## Putative thiosulfate sulfurtransferase (MSMEG_5789) in Mycolicibacterium smegmatis [A0R4C9]

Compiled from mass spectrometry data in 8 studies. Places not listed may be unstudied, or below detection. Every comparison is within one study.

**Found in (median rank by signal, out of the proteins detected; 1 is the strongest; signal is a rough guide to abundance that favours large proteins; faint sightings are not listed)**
cultured cells; #74 of 2800 (7 studies, 3 to 220)

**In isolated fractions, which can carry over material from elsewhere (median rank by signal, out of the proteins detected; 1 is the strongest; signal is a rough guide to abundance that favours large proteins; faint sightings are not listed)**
cultured cells, soluble fraction; #79 of 1600 (1 study)
cultured cells, ribosomes; #460 of 3100 (1 study)